**CELE_Y47G6A.9, DNA-directed RNA polymerase III subunit, Caenorhabditis elegans**

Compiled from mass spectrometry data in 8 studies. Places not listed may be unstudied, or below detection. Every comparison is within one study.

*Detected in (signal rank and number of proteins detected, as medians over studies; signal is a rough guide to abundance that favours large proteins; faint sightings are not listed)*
- whole animal  no. 2800 of 6000 (1 study)
- whole organism  no. 2800 of 5100 (3 studies, 2400 to 3500)
- young adult  no. 3000 of 5400 (1 study)
- whole body  no. 3300 of 5100 (3 studies, 3000 to 3400)

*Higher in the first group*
- ncl-1 RNAi vs control RNAi at adult day 2 [whole adult Caenorhabditis elegans worms fed E. coli HT115]: 1.6-fold (n=5)
- ncl-1 RNAi vs control RNAi at adult day 6 [whole adult Caenorhabditis elegans worms fed E. coli HT115]: 1.7-fold (n=5)
- ncl-1 RNAi vs control RNAi at adult day 12 [whole adult Caenorhabditis elegans worms fed E. coli HT115]: 2.2-fold (n=5)